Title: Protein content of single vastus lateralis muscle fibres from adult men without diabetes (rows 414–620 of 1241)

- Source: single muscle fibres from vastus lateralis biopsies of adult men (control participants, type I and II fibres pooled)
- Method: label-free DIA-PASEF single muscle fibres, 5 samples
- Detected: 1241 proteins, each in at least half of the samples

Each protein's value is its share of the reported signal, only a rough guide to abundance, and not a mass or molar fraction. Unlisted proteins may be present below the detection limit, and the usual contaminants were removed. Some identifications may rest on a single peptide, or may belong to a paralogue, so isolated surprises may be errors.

- Pre-B-cell leukemia transcription factor-interacting protein 1 (PBXIP1) [Q96AQ6]: 270 ppm
- Large ribosomal subunit protein eL33 (RPL35A) [P18077]: 270 ppm
- Synaptopodin (SYNPO) [Q8N3V7]: 270 ppm
- CDGSH iron-sulfur domain-containing protein 1 (CISD1) [Q9NZ45]: 270 ppm
- T-complex protein 1 subunit theta (CCT8) [P50990]: 270 ppm
- Galectin-3 (LGALS3) [P17931]: 270 ppm
- Endoglin (ENG) [P17813]: 270 ppm
- NADH dehydrogenase [ubiquinone] iron-sulfur protein 4, mitochondrial (NDUFS4) [O43181]: 270 ppm
- Cysteine and glycine-rich protein 3 (CSRP3) [P50461]: 270 ppm
- Cadherin-13 (CDH13) [P55290]: 270 ppm
- Calcium/calmodulin-dependent protein kinase type II subunit beta (CAMK2B) [Q13554]: 270 ppm
- NADH dehydrogenase [ubiquinone] 1 beta subcomplex subunit 11, mitochondrial (NDUFB11) [Q9NX14]: 270 ppm
- NADPH-dependent 3-demethoxyubiquinone 3-hydroxylase, mitochondrial (COQ7) [Q99807]: 270 ppm
- Diablo IAP-binding mitochondrial protein (DIABLO) [Q9NR28]: 260 ppm
- Calcium/calmodulin-dependent protein kinase type II subunit delta (CAMK2D) [Q13557]: 260 ppm
- Tubulin beta chain (TUBB) [P07437]: 260 ppm
- Serotransferrin (TF) [P02787]: 260 ppm
- Acyl-protein thioesterase 1 (LYPLA1) [O75608]: 260 ppm
- Stress-70 protein, mitochondrial (HSPA9) [P38646]: 260 ppm
- Peptidyl-prolyl cis-trans isomerase A (PPIA) [P62937]: 260 ppm
- Amine oxidase [copper-containing] 3 (AOC3) [Q16853]: 260 ppm
- Large ribosomal subunit protein uL30 (RPL7) [P18124]: 260 ppm
- Phospholamban (PLN) [P26678]: 260 ppm
- Zinc finger protein 512 (ZNF512) [Q96ME7]: 260 ppm
- Protein NDRG2 (NDRG2) [Q9UN36]: 260 ppm
- Carnitine O-palmitoyltransferase 2, mitochondrial (CPT2) [P23786]: 260 ppm
- Hemopexin (HPX) [P02790]: 260 ppm
- Endoplasmin (HSP90B1) [P14625]: 260 ppm
- BAG family molecular chaperone regulator 3 (BAG3) [O95817]: 260 ppm
- Mitochondrial carnitine/acylcarnitine carrier protein (SLC25A20) [O43772]: 260 ppm
- Moesin (MSN) [P26038]: 260 ppm
- UDP-glucose:glycoprotein glucosyltransferase 1 (UGGT1) [Q9NYU2]: 260 ppm
- Large ribosomal subunit protein uL1 (RPL10A) [P62906]: 260 ppm
- Nucleophosmin (NPM1) [P06748]: 260 ppm
- Gamma-glutamylcyclotransferase (GGCT) [O75223]: 260 ppm
- Unconventional myosin-XVIIIa (MYO18A) [Q92614]: 250 ppm
- Small ribosomal subunit protein uS8 (RPS15A) [P62244]: 250 ppm
- Heat shock-related 70 kDa protein 2 (HSPA2) [P54652]: 250 ppm
- Myopalladin (MYPN) [Q86TC9]: 250 ppm
- Succinate--CoA ligase [ADP-forming] subunit beta, mitochondrial (SUCLA2) [Q9P2R7]: 250 ppm
- Collagen alpha-1(IV) chain (COL4A1) [P02462]: 250 ppm
- GTP:AMP phosphotransferase AK3, mitochondrial (AK3) [Q9UIJ7]: 250 ppm
- Small ribosomal subunit protein eS26 (RPS26) [P62854]: 250 ppm
- Ester hydrolase C11orf54 (C11orf54) [Q9H0W9]: 250 ppm
- 4-trimethylaminobutyraldehyde dehydrogenase (ALDH9A1) [P49189]: 250 ppm
- UTP--glucose-1-phosphate uridylyltransferase (UGP2) [Q16851]: 250 ppm
- Enoyl-CoA delta isomerase 1, mitochondrial (ECI1) [P42126]: 250 ppm
- Leiomodin-3 (LMOD3) [Q0VAK6]: 250 ppm
- Glutamine--tRNA ligase (QARS1) [P47897]: 250 ppm
- Phosphatidylethanolamine-binding protein 1 (PEBP1) [P30086]: 250 ppm
- Delta(3,5)-Delta(2,4)-dienoyl-CoA isomerase, mitochondrial (ECH1) [Q13011]: 250 ppm
- Nuclear transport factor 2 (NUTF2) [P61970]: 250 ppm
- RNA transcription, translation and transport factor protein (RTRAF) [Q9Y224]: 250 ppm
- Reticulon-3 (RTN3) [O95197]: 250 ppm
- Transaldolase (TALDO1) [P37837]: 240 ppm
- Monocarboxylate transporter 4 (SLC16A3) [O15427]: 240 ppm
- Bcl-2-like protein 13 (BCL2L13) [Q9BXK5]: 240 ppm
- SLC35A4 upstream open reading frame protein (SLC35A4) [L0R6Q1]: 240 ppm
- Metaxin-2 (MTX2) [O75431]: 240 ppm
- NADH dehydrogenase [ubiquinone] 1 beta subcomplex subunit 6 (NDUFB6) [O95139]: 240 ppm
- Proteasome subunit beta type-6 (PSMB6) [P28072]: 240 ppm
- Small ribosomal subunit protein RACK1 (RACK1) [P63244]: 240 ppm
- Spectrin beta chain, erythrocytic (SPTB) [P11277]: 240 ppm
- Cytoplasmic aconitate hydratase (ACO1) [P21399]: 240 ppm
- Creatine kinase B-type (CKB) [P12277]: 240 ppm
- LIM and cysteine-rich domains protein 1 (LMCD1) [Q9NZU5]: 240 ppm
- Large ribosomal subunit protein uL22 (RPL17) [P18621]: 240 ppm
- Superoxide dismutase [Mn], mitochondrial (SOD2) [P04179]: 240 ppm
- Myosin light polypeptide 6 (MYL6) [P60660]: 240 ppm
- Dolichyl-diphosphooligosaccharide--protein glycosyltransferase subunit DAD1 (DAD1) [P61803]: 240 ppm
- Coiled-coil-helix-coiled-coil-helix domain-containing protein 10, mitochondrial (CHCHD10) [Q8WYQ3]: 240 ppm
- 60 kDa heat shock protein, mitochondrial (HSPD1) [P10809]: 240 ppm
- Voltage-dependent L-type calcium channel subunit beta-1 (CACNB1) [Q02641]: 240 ppm
- Collagen alpha-3(V) chain (COL5A3) [P25940]: 240 ppm
- Acyl-coenzyme A thioesterase 2, mitochondrial (ACOT2) [P49753]: 230 ppm
- Laminin subunit gamma-1 (LAMC1) [P11047]: 230 ppm
- 26S proteasome regulatory subunit 4 (PSMC1) [P62191]: 230 ppm
- Tropomodulin-1 (TMOD1) [P28289]: 230 ppm
- Eukaryotic initiation factor 4A-II (EIF4A2) [Q14240]: 230 ppm
- Heterogeneous nuclear ribonucleoprotein U (HNRNPU) [Q00839]: 230 ppm
- Phosphorylase b kinase regulatory subunit alpha, skeletal muscle isoform (PHKA1) [P46020]: 230 ppm
- Acylamino-acid-releasing enzyme (APEH) [P13798]: 230 ppm
- Nucleolin (NCL) [P19338]: 230 ppm
- Cytochrome c oxidase subunit 3 (MT-CO3) [P00414]: 230 ppm
- Transcriptional activator protein Pur-alpha (PURA) [Q00577]: 230 ppm
- Large ribosomal subunit protein eL14 (RPL14) [P50914]: 230 ppm
- Large ribosomal subunit protein uL18 (RPL5) [P46777]: 230 ppm
- Calcium/calmodulin-dependent protein kinase type II subunit gamma (CAMK2G) [Q13555]: 230 ppm
- Insulin-degrading enzyme (IDE) [P14735]: 230 ppm
- Serine beta-lactamase-like protein LACTB, mitochondrial (LACTB) [P83111]: 230 ppm
- Apolipoprotein B-100 (APOB) [P04114]: 230 ppm
- Endoplasmic reticulum junction formation protein lunapark (LNPK) [Q9C0E8]: 230 ppm
- Cytochrome c (CYCS) [P99999]: 230 ppm
- NADH dehydrogenase [ubiquinone] 1 alpha subcomplex subunit 3 (NDUFA3) [O95167]: 230 ppm
- Proteasome subunit beta type-5 (PSMB5) [P28074]: 230 ppm
- Aldehyde dehydrogenase family 3 member A2 (ALDH3A2) [P51648]: 230 ppm
- Nebulin-related-anchoring protein (NRAP) [Q86VF7]: 230 ppm
- Phosphorylase b kinase gamma catalytic chain, skeletal muscle/heart isoform (PHKG1) [Q16816]: 220 ppm
- Platelet glycoprotein 4 (CD36) [P16671]: 220 ppm
- Mitochondrial fission 1 protein (FIS1) [Q9Y3D6]: 220 ppm
- 14-3-3 protein zeta/delta (YWHAZ) [P63104]: 220 ppm
- Fibrinogen alpha chain (FGA) [P02671]: 220 ppm
- Myosin-14 (MYH14) [Q7Z406]: 220 ppm
- Ferritin heavy chain (FTH1) [P02794]: 220 ppm
- ATP synthase F(0) complex subunit j, mitochondrial (ATP5MJ) [P56378]: 220 ppm
- Apolipoprotein C-I (APOC1) [P02654]: 220 ppm
- Annexin A1 (ANXA1) [P04083]: 220 ppm
- Serine/arginine-rich splicing factor 3 (SRSF3) [P84103]: 220 ppm
- Adenosylhomocysteinase (AHCY) [P23526]: 220 ppm
- Gamma-enolase (ENO2) [P09104]: 220 ppm
- GTP-binding nuclear protein Ran (RAN) [P62826]: 220 ppm
- Calreticulin (CALR) [P27797]: 220 ppm
- Choline transporter-like protein 2 (SLC44A2) [Q8IWA5]: 220 ppm
- Ras-interacting protein 1 (RASIP1) [Q5U651]: 220 ppm
- Prostaglandin E synthase 2 (PTGES2) [Q9H7Z7]: 220 ppm
- Alpha-1-acid glycoprotein 2 (ORM2) [P19652]: 220 ppm
- Sarcolemmal membrane-associated protein (SLMAP) [Q14BN4]: 220 ppm
- Protein S100-A10 (S100A10) [P60903]: 210 ppm
- Caveolae-associated protein 1 (CAVIN1) [Q6NZI2]: 210 ppm
- Immunoglobulin kappa variable 3D-11 (IGKV3D-11) [A0A0A0MRZ8]: 210 ppm
- Glutathione S-transferase omega-1 (GSTO1) [P78417]: 210 ppm
- Glycogenin-1 (GYG1) [P46976]: 210 ppm
- Transcription factor A, mitochondrial (TFAM) [Q00059]: 210 ppm
- Parvalbumin alpha (PVALB) [P20472]: 210 ppm
- Microsomal glutathione S-transferase 2 (MGST2) [Q99735]: 210 ppm
- Profilin-1 (PFN1) [P07737]: 210 ppm
- Ubiquitin-like FUBI-ribosomal protein eS30 fusion protein (FAU) [P62861]: 210 ppm
- Ras-related protein Rab-7a (RAB7A) [P51149]: 210 ppm
- Isocitrate dehydrogenase [NADP] cytoplasmic (IDH1) [O75874]: 210 ppm
- Tripeptidyl-peptidase 1 (TPP1) [O14773]: 210 ppm
- ATP synthase F(1) complex subunit delta, mitochondrial (ATP5F1D) [P30049]: 210 ppm
- Vesicle-fusing ATPase (NSF) [P46459]: 210 ppm
- RNA-binding protein FXR1 (FXR1) [P51114]: 210 ppm
- Mitochondrial inner membrane m-AAA protease component AFG3L2 (AFG3L2) [Q9Y4W6]: 210 ppm
- Pterin-4-alpha-carbinolamine dehydratase 2 (PCBD2) [Q9H0N5]: 210 ppm
- Proteasome subunit alpha type-3 (PSMA3) [P25788]: 210 ppm
- Heterogeneous nuclear ribonucleoprotein D-like (HNRNPDL) [O14979]: 210 ppm
- 26S proteasome non-ATPase regulatory subunit 4 (PSMD4) [P55036]: 210 ppm
- Myosin regulatory light chain 12B (MYL12B) [O14950]: 210 ppm
- Guanine nucleotide-binding protein G(i) subunit alpha-2 (GNAI2) [P04899]: 210 ppm
- L-2-hydroxyglutarate dehydrogenase, mitochondrial (L2HGDH) [Q9H9P8]: 200 ppm
- Carbonic anhydrase 4 (CA4) [P22748]: 200 ppm
- NADP-dependent malic enzyme (ME1) [P48163]: 200 ppm
- ADP-ribose glycohydrolase MACROD1 (MACROD1) [Q9BQ69]: 200 ppm
- Nucleobindin-1 (NUCB1) [Q02818]: 200 ppm
- DNA damage-binding protein 1 (DDB1) [Q16531]: 200 ppm
- cAMP-dependent protein kinase type II-alpha regulatory subunit (PRKAR2A) [P13861]: 200 ppm
- Protein S100-A16 (S100A16) [Q96FQ6]: 200 ppm
- Caveolae-associated protein 4 (CAVIN4) [Q5BKX8]: 200 ppm
- NADH dehydrogenase [ubiquinone] iron-sulfur protein 6, mitochondrial (NDUFS6) [O75380]: 200 ppm
- Parkinson disease protein 7 (PARK7) [Q99497]: 200 ppm
- Rab GDP dissociation inhibitor beta (GDI2) [P50395]: 200 ppm
- Large ribosomal subunit protein uL6 (RPL9) [P32969]: 200 ppm
- Transmembrane protein 143 (TMEM143) [Q96AN5]: 200 ppm
- NLR family member X1 (NLRX1) [Q86UT6]: 200 ppm
- Small ribosomal subunit protein uS10 (RPS20) [P60866]: 200 ppm
- Filamin-B (FLNB) [O75369]: 200 ppm
- Ras-related protein Rab-11B (RAB11B) [Q15907]: 200 ppm
- Exopolyphosphatase PRUNE1 (PRUNE1) [Q86TP1]: 200 ppm
- Complement component 1 Q subcomponent-binding protein, mitochondrial (C1QBP) [Q07021]: 200 ppm
- NADH dehydrogenase [ubiquinone] flavoprotein 3, mitochondrial (NDUFV3) [P56181]: 200 ppm
- Large ribosomal subunit protein uL11 (RPL12) [P30050]: 190 ppm
- Transthyretin (TTR) [P02766]: 190 ppm
- Histidine--tRNA ligase, cytoplasmic (HARS1) [P12081]: 190 ppm
- Tensin-1 (TNS1) [Q9HBL0]: 190 ppm
- Ankyrin repeat and BTB/POZ domain-containing protein 1 (ABTB1) [Q969K4]: 190 ppm
- Cofilin-2 (CFL2) [Q9Y281]: 190 ppm
- Pyruvate dehydrogenase protein X component, mitochondrial (PDHX) [O00330]: 190 ppm
- Ras-related protein Rap-1A (RAP1A) [P62834]: 190 ppm
- Acid ceramidase (ASAH1) [Q13510]: 190 ppm
- Prefoldin subunit 6 (PFDN6) [O15212]: 190 ppm
- Purine nucleoside phosphorylase (PNP) [P00491]: 190 ppm
- Alpha-1-antichymotrypsin (SERPINA3) [P01011]: 190 ppm
- Coronin-6 (CORO6) [Q6QEF8]: 190 ppm
- Integrin beta-1 (ITGB1) [P05556]: 190 ppm
- Heterogeneous nuclear ribonucleoprotein K (HNRNPK) [P61978]: 190 ppm
- Procollagen-lysine,2-oxoglutarate 5-dioxygenase 1 (PLOD1) [Q02809]: 190 ppm
- Ras GTPase-activating protein-binding protein 2 (G3BP2) [Q9UN86]: 190 ppm
- Ankyrin repeat domain-containing protein 2 (ANKRD2) [Q9GZV1]: 190 ppm
- Leukocyte elastase inhibitor (SERPINB1) [P30740]: 190 ppm
- Proteasome subunit alpha type-6 (PSMA6) [P60900]: 190 ppm
- Calpain-3 (CAPN3) [P20807]: 190 ppm
- Ecto-ADP-ribosyltransferase 3 (ART3) [Q13508]: 190 ppm
- cAMP-dependent protein kinase type I-alpha regulatory subunit (PRKAR1A) [P10644]: 190 ppm
- Protein PRRC2A (PRRC2A) [P48634]: 190 ppm
- Perilipin-3 (PLIN3) [O60664]: 190 ppm
- Ribose-phosphate pyrophosphokinase 1 (PRPS1) [P60891]: 190 ppm
- Tripeptidyl-peptidase 2 (TPP2) [P29144]: 190 ppm
- Ras-related protein Rab-5B (RAB5B) [P61020]: 180 ppm
- Malectin (MLEC) [Q14165]: 180 ppm
- Large ribosomal subunit protein eL8 (RPL7A) [P62424]: 180 ppm
- Surfeit locus protein 4 (SURF4) [O15260]: 180 ppm
- Calnexin (CANX) [P27824]: 180 ppm
- Distal membrane-arm assembly complex protein 1 (DMAC1) [Q96GE9]: 180 ppm
- Carnitine O-palmitoyltransferase 1, muscle isoform (CPT1B) [Q92523]: 180 ppm
- Fibronectin (FN1) [P02751]: 180 ppm
- Kinesin-1 heavy chain (KIF5B) [P33176]: 180 ppm
- C-1-tetrahydrofolate synthase, cytoplasmic (MTHFD1) [P11586]: 180 ppm
- Annexin A5 (ANXA5) [P08758]: 180 ppm
- Protein unc-45 homolog B (UNC45B) [Q8IWX7]: 180 ppm
- Large ribosomal subunit protein eL20 (RPL18A) [Q02543]: 180 ppm
- Large ribosomal subunit protein eL31 (RPL31) [P62899]: 180 ppm
- 26S proteasome non-ATPase regulatory subunit 3 (PSMD3) [O43242]: 180 ppm
- Fumarate hydratase, mitochondrial (FH) [P07954]: 180 ppm
- Hydroxysteroid dehydrogenase-like protein 2 (HSDL2) [Q6YN16]: 180 ppm
- Large ribosomal subunit protein uL2 (RPL8) [P62917]: 180 ppm
- Serine/threonine-protein phosphatase 2B catalytic subunit beta isoform (PPP3CB) [P16298]: 180 ppm